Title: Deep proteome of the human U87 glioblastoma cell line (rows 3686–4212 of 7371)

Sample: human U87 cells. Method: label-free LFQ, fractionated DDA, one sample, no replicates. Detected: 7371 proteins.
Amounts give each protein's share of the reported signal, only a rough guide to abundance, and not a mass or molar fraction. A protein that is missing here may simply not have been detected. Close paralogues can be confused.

rank	gene name	amount (ppm)
3686	SOWAHC	20
3687	GID8	20
3688	ERI3	20
3689	SAP130	20
3690	RCN3	20
3691	INTS13	20
3692	CKS1B	20
3693	ZNFX1	20
3694	TMA16	20
3695	PRCP	20
3696	SIPA1L1	20
3697	WDR26	20
3698	PRPSAP1	20
3699	XYLB	20
3700	RPS6KB2	20
3701	GPATCH8	20
3702	FAR1	20
3703	CDC42EP4	20
3704	CASP2	20
3705	SRBD1	20
3706	SMAP2	20
3707	POLR2G	20
3708	WIPI1	20
3709	RBPJ	20
3710	CMTR1	20
3711	SNX15	20
3712	TRUB1	20
3713	PCCB	20
3714	CDK9	20
3715	PTAR1	20
3716	CDC40	20
3717	COMMD4	20
3718	PAWR	19
3719	DAPK3	19
3720	FASTKD5	19
3721	GALNT1	19
3722	NRP2	19
3723	CTU2	19
3724	ATP6AP2	19
3725	RABAC1	19
3726	VPS53	19
3727	ZNF787	19
3728	SLC27A1	19
3729	FLAD1	19
3730	PPIC	19
3731	LMAN2L	19
3732	ALKBH5	19
3733	SPAG7	19
3734	CASP6	19
3735	RAB12	19
3736	WASH3P/WASH2P/WASHC1	19
3737	ACSS3	19
3738	RBMS2	19
3739	ASF1B	19
3740	SLC29A1	19
3741	FANCD2	19
3742	PRKAB1	19
3743	GHDC	19
3744	CRNKL1	19
3745	TMEM30A	19
3746	MET	19
3747	FOXRED1	19
3748	KIF1C	19
3749	YAP1	19
3750	CNOT11	19
3751	LIG1	19
3752	ZNHIT2	19
3753	NEU1	19
3754	PTPRK	19
3755	COMMD5	19
3756	ASAP2	19
3757	TRIP4	19
3758	ZNF148	19
3759	SRR	19
3760	ST3GAL1	19
3761	CNOT7	19
3762	PHLDB2	19
3763	SLC38A1	19
3764	EEFSEC	19
3765	NDUFAF7	19
3766	MGAT2	19
3767	RANBP9	19
3768	GGA1	19
3769	ANO6	19
3770	MRPL32	19
3771	MAP2K4	19
3772	MNAT1	19
3773	HPS3	19
3774	B3GAT3	19
3775	LTV1	19
3776	RPUSD2	19
3777	NUDT11	19
3778	ANKRD13A	19
3779	TAP1	19
3780	APOOL	19
3781	TTC19	19
3782	VKORC1L1	19
3783	DCD	19
3784	FHL1	19
3785	PKN1	19
3786	FNBP4	19
3787	A8K0P2	19
3788	PNPLA2	19
3789	RB1	19
3790	SDF4	19
3791	CLCN3	19
3792	SMAD1	19
3793	CTPS2	19
3794	RNGTT	19
3795	MAPK7	19
3796	RPP38	19
3797	LENG9	19
3798	STEAP1	19
3799	RANBP6	19
3800	MLH1	19
3801	PIK3R2	18
3802	PDCD2L	18
3803	SMARCA2	18
3804	CDC34	18
3805	UNC119B	18
3806	BBX	18
3807	PITPNM1	18
3808	POGZ	18
3809	MTRR	18
3810	PWP1	18
3811	THOC7	18
3812	RNASEH2B	18
3813	COMMD9	18
3814	DTNA	18
3815	SPIN1	18
3816	TK2	18
3817	HINT3	18
3818	SDE2	18
3819	TTC5	18
3820	MYCBP2	18
3821	HELLS	18
3822	HDGFL3	18
3823	ORC3	18
3824	SNTB1	18
3825	PHKB	18
3826	PURA	18
3827	POLR2M	18
3828	FKBP7	18
3829	APLP2	18
3830	PPM1B	18
3831	RBM33	18
3832	PCIF1	18
3833	CCDC90B	18
3834	PLD1	18
3835	ATG9A	18
3836	SLC11A2	18
3837	PARG	18
3838	MTCH1	18
3839	B4E3Q9	18
3840	MRPS11	18
3841	HNMT	18
3842	KNTC1	18
3843	AGAP3	18
3844	NECAP1	18
3845	PPP1R21	18
3846	TERF2	18
3847	KIFAP3	18
3848	B3KM58	18
3849	MRPL57	18
3850	RUSC1	18
3851	DR1	18
3852	ERCC4	18
3853	CLMN	18
3854	MALSU1	18
3855	MED15	18
3856	MYADM	18
3857	TIA1	18
3858	WDR91	18
3859	DMAP1	18
3860	CHMP2A	18
3861	LMF2	18
3862	HACL1	18
3863	DDT3	18
3864	SYNE2	18
3865	ARMC9	18
3866	SPG7	18
3867	PIP4K2A	18
3868	FOXK1	18
3869	MT-ND5	18
3870	COQ8B	18
3871	CRLF3	18
3872	OPA3	18
3873	HEATR6	18
3874	WDR6	18
3875	MRPL22	18
3876	POLR2J/POLR2J2/POLR2J3	18
3877	UTP11	18
3878	NEK7	18
3879	ENDOG	18
3880	CIAO3	18
3881	CAPN7	18
3882	SCAF1	18
3883	SESN2	18
3884	ZNF428	18
3885	CNOT10	17
3886	ECSIT	17
3887	SUPT4H1	17
3888	PUDP	17
3889	SLC2A3/SLC2A14	17
3890	RETREG3	17
3891	ANK3	17
3892	METTL26	17
3893	POGLUT1	17
3894	RWDD4	17
3895	IWS1	17
3896	DLGAP4	17
3897	NCBP3	17
3898	FAM234A	17
3899	BPTF	17
3900	NAB2	17
3901	MRPL20	17
3902	CIC	17
3903	ACADS	17
3904	GATB	17
3905	P3H4	17
3906	RNF126	17
3907	SNX4	17
3908	MCAT	17
3909	PALS1	17
3910	MICOS10	17
3911	STK4	17
3912	DDX31	17
3913	CD82	17
3914	SMG9	17
3915	PRPF39	17
3916	PLEKHA5	17
3917	MAN1A1	17
3918	NAV1	17
3919	ERF	17
3920	ZMYM4	17
3921	CPA4	17
3922	SGPP1	17
3923	MOCS3	17
3924	ARAF	17
3925	POLE	17
3926	CENPB	17
3927	TIMM17B	17
3928	THG1L	17
3929	GEMIN6	17
3930	TRIM33	17
3931	ORC4	17
3932	DPCD	17
3933	P3H3	17
3934	TRIM26	17
3935	SLC16A3	17
3936	RPS19BP1	17
3937	SMAD3	17
3938	TFCP2	17
3939	SCLY	17
3940	SMC5	17
3941	H1-1	17
3942	MAIP1	17
3943	ADA	17
3944	RASAL2	17
3945	STK11IP	17
3946	CHTF18	17
3947	PLXNA1	17
3948	CRYBG3	17
3949	CBL	17
3950	TOMM6	17
3951	GCDH	17
3952	MGAT4A	17
3953	SLC35E1	17
3954	TTC27	17
3955	THEM6	17
3956	YIF1A	17
3957	ATPAF2	17
3958	LLPH	17
3959	CHMP2B	17
3960	L2HGDH	17
3961	ZDHHC5	16
3962	AHR	16
3963	PCCA	16
3964	PIKFYVE	16
3965	VPS13A	16
3966	MCEE	16
3967	MTIF2	16
3968	LARP6	16
3969	CHMP3	16
3970	MAK16	16
3971	SIGMAR1	16
3972	MBD2	16
3973	CCDC91	16
3974	DPH5	16
3975	CSPG4	16
3976	QRSL1	16
3977	COX11	16
3978	TSC22D1	16
3979	ORC2	16
3980	NDUFV3	16
3981	ABCB8	16
3982	EHBP1	16
3983	ABHD12	16
3984	EPN2	16
3985	TMEM65	16
3986	MRPS33	16
3987	BOLA1	16
3988	RBM5	16
3989	RND3	16
3990	SLC35F6	16
3991	PRKAG1	16
3992	MRPL18	16
3993	SYNPO	16
3994	MICAL1	16
3995	KIF3A	16
3996	GATD1	16
3997	KEAP1	16
3998	SEZ6L2	16
3999	TOE1	16
4000	GGA2	16
4001	PAAF1	16
4002	CYBRD1	16
4003	CD99	16
4004	CDIPT	16
4005	SH3BP4	16
4006	RAB8B	16
4007	SPC25	16
4008	MYO18B	16
4009	RFX1	16
4010	USP16	16
4011	FAM177A1	16
4012	SIN3B	16
4013	LAGE3	16
4014	NUF2	16
4015	SYVN1	16
4016	ATR	16
4017	KLC4	16
4018	OARD1	16
4019	B4E2P4	16
4020	TLN2	16
4021	PIK3C3	16
4022	CLU	16
4023	FBXO30	16
4024	ZNF574	16
4025	NMNAT1	16
4026	VTI1A	16
4027	SOS1	16
4028	CALCOCO2	16
4029	MED14	16
4030	PARVB	16
4031	KIRREL1	16
4032	TDP1	16
4033	SLC33A1	16
4034	EPS8L2	16
4035	NCAM1	16
4036	ZBTB21	16
4037	KDM3B	16
4038	NOGOC	16
4039	CCDC43	16
4040	UBE2J1	16
4041	SLC16A2	16
4042	GPN1	16
4043	ZFYVE16	16
4044	PHF3	16
4045	LGALS8	16
4046	R3HDM1	16
4047	PTBP3	16
4048	TAF6	16
4049	SLC25A6	16
4050	VPS41	15
4051	IGFBP6	15
4052	KIAA1210	15
4053	TRIM27	15
4054	ECD	15
4055	SHTN1	15
4056	DNAJC17	15
4057	FAM20B	15
4058	NFU1	15
4059	ABCB7	15
4060	GAP43	15
4061	SYNRG	15
4062	C12orf57	15
4063	CDS2	15
4064	PKD2	15
4065	THYN1	15
4066	CNPY4	15
4067	GBP2	15
4068	HMGN4	15
4069	PDE4DIP	15
4070	POLG	15
4071	RNF113A	15
4072	EIF1AD	15
4073	TRAPPC4	15
4074	IAH1	15
4075	RNF123	15
4076	SCPEP1	15
4077	TMBIM6	15
4078	POLR2I	15
4079	GINS4	15
4080	SYNM	15
4081	DERL2	15
4082	MED23	15
4083	PIK3C2A	15
4084	LAMA5	15
4085	TTI2	15
4086	SDSL	15
4087	GALC	15
4088	TBCC	15
4089	OSBPL6	15
4090	LIMK1	15
4091	AKAP10	15
4092	VPS25	15
4093	MTR	15
4094	AAGAB	15
4095	GON7	15
4096	NRBF2	15
4097	CHM	15
4098	VPS16	15
4099	MBD3	15
4100	MRPL28	15
4101	FIBP	15
4102	INPPL1	15
4103	CDK7	15
4104	MTHFS	15
4105	HPS6	15
4106	MRPL54	15
4107	ANKRD27	15
4108	CYLD	15
4109	FZD6	15
4110	LSM1	15
4111	RNF214	15
4112	PVR	15
4113	GUF1	15
4114	ZMIZ1	15
4115	KIAA1671	15
4116	MBLAC2	15
4117	RNF31	15
4118	RMND1	15
4119	MRPL55	15
4120	CHD2	15
4121	STX10	15
4122	VLDLR	15
4123	PPIL2	15
4124	NSUN4	15
4125	CPS1	15
4126	SMAP1	15
4127	FARS2	15
4128	PRRC2B	15
4129	COA4	15
4130	GOLPH3	15
4131	MAP7D3	15
4132	SFXN4	15
4133	USP36	15
4134	SIRT5	15
4135	ISY1	15
4136	MOCS2	15
4137	MSH3	15
4138	BCAT2	15
4139	MRPL33	15
4140	CDKAL1	15
4141	SPNS1	15
4142	MRPL30	14
4143	HS2ST1	14
4144	NOTCH2	14
4145	STK17A	14
4146	VPS36	14
4147	TUBGCP5	14
4148	SAMD9	14
4149	MED27	14
4150	SPARC	14
4151	TLE3	14
4152	ZNF579	14
4153	SLX9	14
4154	N4BP1	14
4155	KIN	14
4156	PTRH1	14
4157	GNG5	14
4158	BNIP1	14
4159	GTF2H2/GTF2H2C	14
4160	BRD8	14
4161	ASB6	14
4162	VPS39	14
4163	CHAF1A	14
4164	RUSF1	14
4165	NAGLU	14
4166	KDELR1	14
4167	B4E2K2	14
4168	PPP1R11	14
4169	GNAQ	14
4170	CHAF1B	14
4171	GLTP	14
4172	CUSTOS	14
4173	ERBIN	14
4174	SDF2	14
4175	LIMS3	14
4176	YIPF3	14
4177	FHIP2B	14
4178	SLC6A15	14
4179	TAB2	14
4180	CAMLG	14
4181	FTSJ1	14
4182	TMT1B	14
4183	PRKACA	14
4184	ORMDL2	14
4185	TNRC6A	14
4186	SLC25A20	14
4187	F4ZW66	14
4188	CCDC12	14
4189	PLEKHO2	14
4190	B4DS79	14
4191	GNB4	14
4192	SMARCAL1	14
4193	GTF2B	14
4194	SYNGR2	14
4195	ANKRD50	14
4196	ISCA1	14
4197	CHUK	14
4198	HIGD1A	14
4199	SUZ12	14
4200	TAF5	14
4201	RINT1	14
4202	PRKAG2	14
4203	PHKG2	14
4204	PIK3R1	14
4205	RTL8C/RTL8A/RTL8B	14
4206	IFIT5	14
4207	TOX4	14
4208	STAMBPL1	14
4209	NCAPD3	14
4210	YRDC	14
4211	WTAP	14
4212	ARMC8	14